PA14_67020 (Uncharacterized protein), Pseudomonas aeruginosa [A0A0H2ZIH2]

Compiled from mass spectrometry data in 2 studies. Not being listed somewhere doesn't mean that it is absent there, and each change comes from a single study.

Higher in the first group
nutrient-replete growth vs 48 h nitrogen starvation [Pseudomonas aeruginosa UCBPP-PA14 cells in MOPS minimal medium]: 1.7× (n=4)

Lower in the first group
24 h carbon starvation (after nitrogen starvation) vs 48 h nitrogen starvation [Pseudomonas aeruginosa UCBPP-PA14 cells in MOPS minimal medium]: 1.9× (n=4)
6 h vs 1 h of growth [Pseudomonas aeruginosa PA14 liquid cultures]: 1.5× (n=4)
10 h vs 1 h of growth [Pseudomonas aeruginosa PA14 liquid cultures]: 1.6× (n=4)